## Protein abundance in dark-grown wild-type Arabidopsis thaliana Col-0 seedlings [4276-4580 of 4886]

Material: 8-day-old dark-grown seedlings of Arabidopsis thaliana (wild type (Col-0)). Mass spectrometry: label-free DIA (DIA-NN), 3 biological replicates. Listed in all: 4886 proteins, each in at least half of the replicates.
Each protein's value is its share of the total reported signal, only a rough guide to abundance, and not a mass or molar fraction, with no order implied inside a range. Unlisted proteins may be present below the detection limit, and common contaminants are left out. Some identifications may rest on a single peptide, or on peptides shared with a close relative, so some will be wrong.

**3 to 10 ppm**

| gene | accession | protein |
| --- | --- | --- |
| A70 | F4K956 | Pathogen-associated molecular patterns-induced protein A70 |
| AAP1 | Q42400 | Amino acid permease 1 |
| ABC1K1 | Q8RWG1 | Protein ACTIVITY OF BC1 COMPLEX KINASE 1, chloroplastic |
| ABC4 | Q0WUA3 | 2-carboxy-1,4-naphthoquinone phytyltransferase, chloroplastic |
| ABCI10 | Q8H1R4 | ABC transporter I family member 10 |
| ABCI11 | Q8LEF6 | ABC transporter I family member 11, chloroplastic |
| ACS12 | Q8GYY0 | Probable aminotransferase ACS12 |
| ADF8/ADF10 | Q570Y6 | Actin-depolymerizing factor 8 |
| AGD4 | Q9SMX5 | ADP-ribosylation factor GTPase-activating protein AGD4 |
| AHK3 | Q9C5U1 | Histidine kinase 3 |
| AHL6 | Q9LVB0 | AT-hook motif nuclear-localized protein 6 |
| ALA10/ALA11/ALA3 | Q9LI83 | Phospholipid-transporting ATPase 10 |
| ALKBH1A | Q9SA98 | DNA N(6)-methyladenine demethylase ALKBH1A |
| APC7 | Q8VY89 | Anaphase-promoting complex subunit 7 |
| APD2 | Q6DBH0 | E3 ubiquitin-protein ligase APD2 |
| APK4 | Q84JF0 | Adenylyl-sulfate kinase 4, chloroplastic |
| APUM23 | Q9C552 | Pumilio homolog 23 |
| APUM3/APUM2/APUM1 | Q9ZW02 | Pumilio homolog 3 |
| APUM4 | Q9SS47 | Pumilio homolog 4 |
| APUM5/APUM2/APUM1/… | Q9LJX4 | Pumilio homolog 5 |
| APY3 | Q9XI62 | Probable apyrase 3 |
| ARL8C | Q8W4C8 | ADP-ribosylation factor-like protein 8c |
| ARP5 | Q940Z2 | Actin-related protein 5 |
| At1g01970 | Q9LPC4 | Pentatricopeptide repeat-containing protein At1g01970 |
| At1g12760 | Q9LN71 | E3 ubiquitin-protein ligase At1g12760 |
| At1g31020 | Q93VQ9 | Thioredoxin O2, mitochondrial |
| At1g32360 | Q9LQM3 | Zinc finger CCCH domain-containing protein 12 |
| At1g54730 | Q3ECP7 | Sugar transporter ERD6-like 5 |
| At1g58060 | F4I9Q5 | DExH-box ATP-dependent RNA helicase DExH7, chloroplastic |
| At1g63430 | C0LGH8 | Probable LRR receptor-like serine/threonine-protein kinase At1g63430 |
| At1g66610 | Q9C6H4 | E3 ubiquitin-protein ligase SINA-like 1 |
| At1g68980 | Q9CAA5 | Pentatricopeptide repeat-containing protein At1g68980, mitochondrial |
| At2g03690 | Q9ZPR0 | Ubiquinone biosynthesis protein COQ4 homolog, mitochondrial |
| At2g15010 | Q8VZK8 | Probable thionin-2.3 |
| At2g18193/At4g25835/HSR4/… | Q8GW96 | AAA-ATPase At2g18193 |
| At2g18520 | Q9ZU67 | Pentatricopeptide repeat-containing protein At2g18520, mitochondrial |
| At2g30780 | O49343 | Pentatricopeptide repeat-containing protein At2g30780 |
| At2g40860/At2g40870 | Q940A2 | Protein kinase and PP2C-like domain-containing protein |
| At2g47020 | A2RVR7 | Peptide chain release factor 1, mitochondrial |
| At2g47680 | O22243 | DExH-box ATP-dependent RNA helicase DExH8 |
| At3g02060 | F4JFJ3 | ATP-dependent DNA helicase At3g02060, chloroplastic |
| At3g05180 | Q9MAA1 | GDSL esterase/lipase At3g05180 |
| At3g06270 | Q7XJ53 | Probable protein phosphatase 2C 35 |
| At3g06390 | Q9SQU2 | CASP-like protein 1D2 |
| At3g10130 | Q9SR77 | Heme-binding-like protein At3g10130, chloroplastic |
| At3g15810 | Q9LVZ8 | Protein LURP-one-related 12 |
| At3g18640 | Q9LIH5 | Zinc finger CCCH domain-containing protein 38 |
| At3g19440 | Q9LT72 | RNA pseudouridine synthase 4, mitochondrial |
| At3g27700 | Q9LVX1 | Zinc finger CCCH domain-containing protein 41 |
| At3g49725 | Q0WTB4 | GTP-binding protein At3g49725, chloroplastic |
| At3g51120 | Q9SD34 | Zinc finger CCCH domain-containing protein 44 |
| At3g52120 | Q94C11 | SURP and G-patch domain-containing protein 1-like protein |
| At3g52155 | Q94BY1 | Uncharacterized protein At3g52155, chloroplastic |
| At3g54980 | Q9SV46 | Pentatricopeptide repeat-containing protein At3g54980, mitochondrial |
| At3g56030 | Q9LY43 | Pentatricopeptide repeat-containing protein At3g56030, mitochondrial |
| At3g58960 | Q9LYU0 | Putative F-box protein At3g58960 |
| At4g01990 | Q93WC5 | Pentatricopeptide repeat-containing protein At4g01990, mitochondrial |
| At4g02820 | Q9SY07 | Pentatricopeptide repeat-containing protein At4g02820, mitochondrial |
| At4g14342/At3g23325 | P58728 | Uncharacterized protein At4g14342 |
| At4g15630 | Q8L8Z1 | CASP-like protein 1E1 |
| At4g21705 | Q84JR3 | Pentatricopeptide repeat-containing protein At4g21705, mitochondrial |
| At4g26160 | Q8LEK4 | Thioredoxin-like 2-1, chloroplastic |
| At4g35335 | F4JN00 | CMP-sialic acid transporter 4 |
| At5g06770 | Q9FG30 | Zinc finger CCCH domain-containing protein 52 |
| At5g10810 | Q96319 | Enhancer of rudimentary homolog |
| At5g38940/At5g38930 | Q9FMA8 | Germin-like protein subfamily 1 member 11 |
| At5g45920 | Q6NMR9 | GDSL esterase/lipase At5g45920 |
| At5g54830 | Q9FFU6 | Cytochrome b561, DM13 and DOMON domain-containing protein At5g54830 |
| At5g64680 | F4KF27 | Mediator-associated protein 2 |
| ATG2 | F8S296 | Autophagy-related protein 2 |
| ATG8B | Q9XEB5 | Autophagy-related protein 8b |
| ATI1 | O82775 | ATG8-interacting protein 1 |
| ATRX | F4HW51 | Protein CHROMATIN REMODELING 20 |
| BBR | Q9LT17 | E3 ubiquitin ligase BIG BROTHER-related |
| BCA6 | Q9C6F5 | Beta carbonic anhydrase 6, mitochondrial |
| BCAT4 | Q9LE06 | Methionine aminotransferase BCAT4 |
| BGAL11 | Q9SCV1 | Beta-galactosidase 11 |
| BHLH128 | Q8H102 | Transcription factor bHLH128 |
| BHLH140 | Q9M041 | Transcription factor bHLH140 |
| BRIZ1 | E5KGE0 | BRAP2 RING ZnF UBP domain-containing protein 1 |
| BRL2 | Q9ZPS9 | Serine/threonine-protein kinase BRI1-like 2 |
| BZR1/BZR2/BEH4 | Q8S307 | Protein BRASSINAZOLE-RESISTANT 1 |
| CAMTA4 | Q9FYG2 | Calmodulin-binding transcription activator 4 |
| CAT9 | Q9C5D6 | Cationic amino acid transporter 9, chloroplastic |
| CBP60C/CBP60B | C0SV51 | Calmodulin-binding protein 60 C |
| CCME | Q96326 | Cytochrome c-type biogenesis protein CcmE homolog, mitochondrial |
| CCR4-6 | Q8VYU4 | Carbon catabolite repressor protein 4 homolog 6 |
| CDC48B | Q9ZPR1 | Cell division control protein 48 homolog B |
| CDKB1-1/CDKB1-2 | P25859 | Cyclin-dependent kinase B1-1 |
| CHR24 | Q8W103 | Protein CHROMATIN REMODELING 24 |
| CHR5 | F4IV99 | Protein CHROMATIN REMODELING 5 |
| CHUP1 | Q9LI74 | Protein CHUP1, chloroplastic |
| CM2 | Q9S7H4 | Chorismate mutase 2 |
| CM3 | Q9C544 | Chorismate mutase 3, chloroplastic |
| COPT2 | Q9STG2 | Copper transporter 2 |
| CPK28 | Q9FKW4 | Calcium-dependent protein kinase 28 |
| CRCK3 | Q9ASQ5 | Calmodulin-binding receptor-like cytoplasmic kinase 3 |
| CXE11 | Q9LK21 | Probable carboxylesterase 11 |
| CYCH1-1 | Q8W5S1 | Cyclin-H1-1 |
| CYP705A20 | Q9LJY7 | Cytochrome P450 705A20 |
| CYP709B3 | Q9T093 | Cytochrome P450 709B3 |
| CYP710A2 | O64698 | Cytochrome P450 710A2 |
| CYP71B19 | Q9LTM4 | Cytochrome P450 71B19 |
| D6PK | Q9FG74 | Serine/threonine-protein kinase D6PK |
| DBR4 | Q8H1D4 | Double-stranded RNA-binding protein 4 |
| DEGP10 | Q9FIV6 | Protease Do-like 10, mitochondrial |
| DEGP5 | Q9SEL7 | Protease Do-like 5, chloroplastic |
| DGAT2 | Q9ASU1 | Diacylglycerol O-acyltransferase 2 |
| DGD1 | Q9S7D1 | Digalactosyldiacylglycerol synthase 1, chloroplastic |
| DIR10 | Q9SIA8 | Dirigent protein 10 |
| DIR24 | Q9M3C8 | Dirigent protein 24 |
| EDA30 | F4J2C8 | Protein EMBRYO SAC DEVELOPMENT ARREST 30 |
| EDR2 | F4JSE7 | Protein ENHANCED DISEASE RESISTANCE 2 |
| ENY/IDD5 | Q9LVQ7 | Zinc finger protein ENHYDROUS |
| EP3 | Q9M2U5 | Endochitinase EP3 |
| ESD4 | Q94F30 | Ubiquitin-like-specific protease ESD4 |
| FAB1C | Q9SSJ8 | Putative 1-phosphatidylinositol-3-phosphate 5-kinase FAB1C |
| FH14 | Q9C6S1 | Formin-like protein 14 |
| FLA16/FLA15 | Q8RWC5 | Fasciclin-like arabinogalactan protein 16 |
| FTB | Q38920 | Protein farnesyltransferase subunit beta |
| GA2 | Q9SAK2 | Ent-kaur-16-ene synthase, chloroplastic |
| GALT5 | Q8RX55 | Hydroxyproline O-galactosyltransferase GALT5 |
| GASA3 | P46687 | Gibberellin-regulated protein 3 |
| GDP1 | Q940M0 | G-patch domain-containing protein 1 |
| GGB | O80642 | Geranylgeranyl transferase type-1 subunit beta |
| GIF2 | Q9MAL9 | GRF1-interacting factor 2 |
| GIP1 | Q8VZS6 | GBF-interacting protein 1 |
| GK3 | Q94JM2 | Guanylate kinase 3, chloroplastic |
| GLCAT14A/GLCAT14B | Q9FLD7 | Beta-glucuronosyltransferase GlcAT14A |
| GLIP7 | Q8LFJ9 | GDSL esterase/lipase 7 |
| GPC1 | Q9FJB4 | Glycerophosphocholine acyltransferase 1 |
| GPL1 | Q8VYD2 | GLABROUS1 enhancer-binding protein-like 1 |
| HAL3A | Q9SWE5 | Phosphopantothenoylcysteine decarboxylase |
| HCF107 | Q8RWG2 | Protein high chlorophyll fluorescent 107 |
| HDA14 | Q941D6 | Histone deacetylase 14, chloroplastic |
| HDA2 | Q944K3 | Histone deacetylase 2 |
| HEN4 | F4KDN0 | KH domain-containing protein HEN4 |
| HEXO2 | Q9SYK0 | Beta-hexosaminidase 2 |
| HHP3 | Q9ZUH8 | Heptahelical transmembrane protein 3 |
| HMT-1 | Q9SDL7 | Homocysteine S-methyltransferase 1 |
| HPR3 | Q9LE33 | Glyoxylate/hydroxypyruvate reductase HPR3 |
| HSP15.7 | Q9FHQ3 | 15.7 kDa heat shock protein, peroxisomal |
| HSP21.7 | Q9FIT9 | 21.7 kDa class VI heat shock protein |
| HUB2 | Q9C895 | E3 ubiquitin-protein ligase BRE1-like 2 |
| IAR1 | Q9M647 | IAA-alanine resistance protein 1 |
| IJ | Q9LDY9 | Protein Iojap, chloroplastic |
| IMK3 | C0LGP9 | Probable leucine-rich repeat receptor-like protein kinase IMK3 |
| IRX14 | Q8L707 | Beta-1,4-xylosyltransferase IRX14 |
| JAL9/JAL10 | F4IB95 | Jacalin-related lectin 9 |
| JMJ22 | Q67XX3 | Arginine-specific demethylase JMJ22 |
| KIN14M/KIN14N | P46864 | Kinesin-like protein KIN-14M |
| KIN4A | Q8GS71 | Kinesin-like protein KIN-4A |
| KTI1 | Q39091 | Kunitz trypsin inhibitor 1 |
| LCAT3 | Q93V61 | Phospholipase A(1) LCAT3 |
| LHP1 | Q946J8 | Chromo domain-containing protein LHP1 |
| LTO1 | Q8L540 | Thiol-disulfide oxidoreductase LTO1 |
| LTP7 | Q9ZUK6 | Non-specific lipid-transfer protein 7 |
| MAA3 | B6SFA4 | Probable helicase MAGATAMA 3 |
| MAG2 | Q9STU3 | RINT1-like protein MAG2 |
| MAIL1 | Q9SK32 | Protein MAIN-LIKE 1 |
| matK | P56784 | Maturase K |
| MBD2 | Q8LA53 | Methyl-CpG-binding domain-containing protein 2 |
| MBD4 | Q9LYB9 | Methyl-CpG-binding domain-containing protein 4 |
| MEB2 | F4KFS7 | Membrane protein of ER body 2 |
| MED27 | Q8RWM3 | Mediator of RNA polymerase II transcription subunit 27 |
| MENG | Q3ED65 | 2-phytyl-1,4-beta-naphthoquinone methyltransferase, chloroplastic |
| MES8 | O80475 | Methylesterase 8 |
| MGD1 | O81770 | Monogalactosyldiacylglycerol synthase 1, chloroplastic |
| MLN51 | Q93ZJ9 | Protein MLN51 homolog |
| MLO8 | O22757 | MLO-like protein 8 |
| MOT2 | Q0WP36 | Molybdate transporter 2 |
| MPK4/MPK12 | Q39024 | Mitogen-activated protein kinase 4 |
| MRL7 | F4JLC1 | Thioredoxin-like fold domain-containing protein MRL7, chloroplastic |
| MSH1 | Q84LK0 | DNA mismatch repair protein MSH1, mitochondrial |
| MSL6 | Q9SYM1 | Mechanosensitive ion channel protein 6 |
| MUCI70 | Q9FZ97 | Probable hexosyltransferase MUCI70 |
| NADK2 | Q9C5W3 | NAD kinase 2, chloroplastic |
| NCS6 | O64862 | Cytoplasmic tRNA 2-thiolation protein 1 |
| ndhA | A4QJY7 | NAD(P)H-quinone oxidoreductase subunit 1, chloroplastic |
| ndhS | Q9T0A4 | NAD(P)H-quinone oxidoreductase subunit S, chloroplastic |
| NDX | F4JI44 | Nodulin homeobox |
| NDX1 | Q8GWB2 | Protein NEOXANTHIN-DEFICIENT 1 |
| NEK5 | Q0WPH8 | Serine/threonine-protein kinase Nek5 |
| NEK7 | Q9LHI7 | Serine/threonine-protein kinase Nek7 |
| NHL6 | Q8LD98 | NDR1/HIN1-like protein 6 |
| NHX7 | Q9LKW9 | Sodium/hydrogen exchanger 7 |
| NMNAT | F4K687 | Nicotinamide/nicotinic acid mononucleotide adenylyltransferase |
| NPF1.1 | Q8LPL2 | Protein NRT1/ PTR FAMILY 1.1 |
| NPF4.6 | Q8H157 | Protein NRT1/ PTR FAMILY 4.6 |
| NRPC2 | F4KD38 | DNA-directed RNA polymerase III subunit 2 |
| NUP88 | Q9FFK6 | Nuclear pore complex protein NUP88 |
| OBL1 | F4JFU8 | Triacylglycerol lipase OBL1 |
| OFUT27 | Q8GZ81 | O-fucosyltransferase 27 |
| OFUT29 | Q8LPF8 | O-fucosyltransferase 29 |
| OFUT5 | Q84WU0 | O-fucosyltransferase 5 |
| OPT4 | Q9FME8 | Oligopeptide transporter 4 |
| PAE6 | Q84JS1 | Pectin acetylesterase 6 |
| PAM71 | Q94AX5 | Protein PAM71, chloroplastic |
| PAP28 | Q9LU72 | Probable inactive purple acid phosphatase 28 |
| PAPS1 | Q9LMT2 | Nuclear poly(A) polymerase 1 |
| PAT19 | Q8L5Y5 | Probable protein S-acyltransferase 19 |
| PAT1H1/PAT1H2 | F4J077 | Protein PAT1 homolog 1 |
| PCO1 | Q9LXG9 | Plant cysteine oxidase 1 |
| PDCB4 | Q93V72 | PLASMODESMATA CALLOSE-BINDING PROTEIN 4 |
| PDPK2/PDPK1 | Q4V3C8 | 3-phosphoinositide-dependent protein kinase 2 |
| PEP7 | P0C1T5 | Elicitor peptide 7 |
| PEX16 | Q8S8S1 | Peroxisome biogenesis protein 16 |
| PEX6 | Q8RY16 | Peroxisomal ATPase PEX6 |
| PHT4;4 | Q8GX78 | Ascorbate transporter, chloroplastic |
| PHYL1.1 | Q9SN26 | Phytolongin Phyl1.1 |
| PI4KG7 | Q9SI52 | Phosphatidylinositol 4-kinase gamma 7 |
| PLA2-ALPHA | Q8S8N6 | Phospholipase A2-alpha |
| PLA2-BETA | Q8GZB4 | Phospholipase A2-beta |
| PLT6 | Q8GXR2 | Probable polyol transporter 6 |
| PNSB5 | Q9FG89 | Photosynthetic NDH subunit of subcomplex B 5, chloroplastic |
| POB1 | Q9FPW6 | BTB/POZ domain-containing protein POB1 |
| POT12 | O80739 | Putative potassium transporter 12 |
| POT8 | Q9M7J9 | Potassium transporter 8 |
| PPH1 | P49599 | Protein phosphatase 2C 57 |
| PRN1 | Q9LX49 | Pirin-1 |
| PTB | Q9MAC5 | Polypyrimidine tract-binding protein homolog 1 |
| PTST | F4KFB3 | Protein PTST homolog 3, chloroplastic |
| PUB11 | Q8GUG9 | U-box domain-containing protein 11 |
| PUMP3 | Q9XI74 | Mitochondrial uncoupling protein 3 |
| PYM | Q9LPZ4 | Partner of Y14 and mago |
| QSOX1/QSOX2 | Q8W4J3 | Sulfhydryl oxidase 1 |
| RBL18/RBL20 | Q8RXQ2 | Rhomboid-like protein 18 |
| RBOHD | Q9FIJ0 | Respiratory burst oxidase homolog protein D |
| RDM3 | F4JW79 | Protein RNA-directed DNA methylation 3 |
| REF6 | Q9STM3 | Lysine-specific demethylase REF6 |
| RH17 | Q7XJN0 | DEAD-box ATP-dependent RNA helicase 17 |
| RH57 | Q84TG1 | DEAD-box ATP-dependent RNA helicase 57 |
| RLP54 | F4KHA2 | Receptor-like protein 54 |
| RPA1A | Q9SKI4 | Replication protein A 70 kDa DNA-binding subunit A |
| RPP13L4 | Q38834 | Disease resistance RPP13-like protein 4 |
| RRP46 | Q9LX74 | Exosome complex exonuclease RRP46 homolog |
| rsgA | Q4V399 | Small ribosomal subunit biogenesis GTPase RsgA 1, mitochondrial |
| RUG3 | Q9FJG9 | RCC1 domain-containing protein RUG3, mitochondrial |
| S-RBP11 | Q9FFZ6 | Small RNA-binding protein 11, chloroplastic |
| SAC3A | F4IUY8 | SAC3 family protein A |
| SAG101 | Q4F883 | Senescence-associated carboxylesterase 101 |
| SAL3 | Q8GY63 | Probable 3'(2'),5'-bisphosphate nucleotidase 3 |
| SAP13 | Q9SCM4 | Zinc finger AN1 and C2H2 domain-containing stress-associated protein 13 |
| SARD4 | Q9FLY0 | Protein SAR DEFICIENT 4 |
| SBH1 | Q8VYI1 | Sphinganine C4-monooxygenase 1 |
| SBT1.5 | Q9LUM3 | Subtilisin-like protease SBT1.5 |
| SBT2.5/SBT2.6 | O64481 | Subtilisin-like protease SBT2.5 |
| SBT5.6 | Q9FK76 | Subtilisin-like protease SBT5.6 |
| SBT6.1 | Q0WUG6 | Subtilisin-like protease SBT6.1 |
| SCPL7 | Q9SQX6 | Serine carboxypeptidase-like 7 |
| SETH3 | Q9M1T1 | Probable arabinose 5-phosphate isomerase |
| SF1 | Q9LU44 | Splicing factor-like protein 1 |
| SIZ1 | Q680Q4 | E3 SUMO-protein ligase SIZ1 |
| SLAH3 | Q9FLV9 | S-type anion channel SLAH3 |
| SMAP1 | Q9T0H2 | Small acidic protein 1 |
| SMO1-1 | Q8L7W5 | Methylsterol monooxygenase 1-1 |
| SMO2-2 | Q8VWZ8 | Methylsterol monooxygenase 2-2 |
| SPX2 | O48781 | SPX domain-containing protein 2 |
| SRFR1 | F4JS25 | Suppressor of RPS4-RLD 1 |
| SRL1 | Q8RWB1 | Pre-mRNA splicing factor SR-like 1 |
| SRX | Q8GY89 | Sulfiredoxin, chloroplastic/mitochondrial |
| SUA | F4JCU0 | SUPPRESSOR OF ABI3-5 |
| SUD1 | F4JKK0 | Probable E3 ubiquitin ligase SUD1 |
| SWI3B | Q84JG2 | SWI/SNF complex subunit SWI3B |
| SYP31 | Q9FFK1 | Syntaxin-31 |
| TBL14 | Q0WPS0 | Protein trichome birefringence-like 14 |
| TCHQD | O80662 | Glutathione S-transferase TCHQD |
| TCP8 | Q9C518 | Transcription factor TCP8 |
| TERC | F4JZG9 | Thylakoid membrane protein TERC, chloroplastic |
| TFB1-1 | Q3ECP0 | General transcription and DNA repair factor IIH subunit TFB1-1 |
| TFB2 | Q680U9 | General transcription and DNA repair factor IIH subunit TFB2 |
| TGD5 | Q8VY77 | Protein TRIGALACTOSYLDIACYLGLYCEROL 5, chloroplastic |
| TGH | Q8GXN9 | G patch domain-containing protein TGH |
| THO3 | Q9FKT5 | THO complex subunit 3 |
| THO6 | Q8L4M1 | THO complex subunit 6 |
| TIC20-I | Q8GZ79 | Protein TIC 20-I, chloroplastic |
| TIP3-1 | P26587 | Aquaporin TIP3-1 |
| TOM1 | Q9FEG2 | Tobamovirus multiplication protein 1 |
| TOUSLED | Q39238 | Serine/threonine-protein kinase TOUSLED |
| TRO | Q9C8J7 | Protein TRAUCO |
| UBP8 | Q9C585 | Ubiquitin carboxyl-terminal hydrolase 8 |
| UGT80B1 | Q9XIG1 | Sterol 3-beta-glucosyltransferase UGT80B1 |
| UGT91C1 | Q9LTA3 | UDP-glycosyltransferase 91C1 |
| ULP2B | Q8L7S0 | Probable ubiquitin-like-specific protease 2B |
| URGT4 | Q8RWW7 | UDP-rhamnose/UDP-galactose transporter 4 |
| VAMP722 | P47192 | Vesicle-associated membrane protein 722 |
| VIII-2 | F4K0A6 | Myosin-2 |
| VPS15 | Q9M0E5 | Serine/threonine-protein kinase VPS15 |
| VPS2.2 | Q0WTY4 | Vacuolar protein sorting-associated protein 2 homolog 2 |
| VPS28-2 | Q9S9T7 | Vacuolar protein sorting-associated protein 28 homolog 2 |
| VPS3 | F4I312 | Vacuolar sorting protein 3 |
| VPS37-1 | Q9SCP9 | Vacuolar protein-sorting-associated protein 37 homolog 1 |
| VSR5 | O64758 | Vacuolar-sorting receptor 5 |
| WAP | O64584 | WPP domain-associated protein |
| WIP1 | Q8GXA4 | WPP domain-interacting protein 1 |
| WNK3 | Q9STK6 | Probable serine/threonine-protein kinase WNK3 |
| WNK4 | Q9LVL5 | Probable serine/threonine-protein kinase WNK4 |
| XERO2 | P42758 | Dehydrin Xero 2 |
| XLG3 | Q9C516 | Extra-large guanine nucleotide-binding protein 3 |
| XRCC1 | Q24JK4 | DNA-repair protein XRCC1 |
| XTH14 | Q9ZSU4 | Xyloglucan endotransglucosylase/hydrolase protein 14 |
| XYN1 | A0A1P8AWH8 | Endo-1,4-beta-xylanase 1 |
| YY1 | Q2V3L3 | Zinc finger transcription factor YY1 |
| ZIP2 | Q9LTH9 | Zinc transporter 2 |
| ZTP29 | Q940Q3 | Zinc transporter ZTP29 |